## tubb6 – Tubulin beta chain in Danio rerio

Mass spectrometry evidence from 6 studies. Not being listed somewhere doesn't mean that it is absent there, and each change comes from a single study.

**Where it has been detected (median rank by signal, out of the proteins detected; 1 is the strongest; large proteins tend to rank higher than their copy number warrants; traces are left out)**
PAC2 cells  #260 of 6400 (1 study)
eye  #720 of 2700 (1 study)
sperm  #1000 of 4700 (1 study)
larval trunk  #2300 of 5700 (1 study)

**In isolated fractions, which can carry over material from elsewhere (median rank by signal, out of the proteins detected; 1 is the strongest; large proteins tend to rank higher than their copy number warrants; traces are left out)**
lens, cortex  #67 of 1600 (1 study)
lens, nucleus  #96 of 1500 (1 study)
brain, myelin  #130 of 480 (1 study)

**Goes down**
day 14 (stationary phase) vs day 8 (exponential phase), in zebrafish PAC2 embryonic cell line cultured cells: 1.6× (n=4)
day 28 (late stationary phase) vs day 4 (early exponential phase), in zebrafish PAC2 embryonic cell line cultured cells: 2.4× (n=3)
day 18 (early stationary phase) vs day 7 (mid-exponential phase), in zebrafish PAC2 embryonic cell line cultured cells: 1.9× (n=3)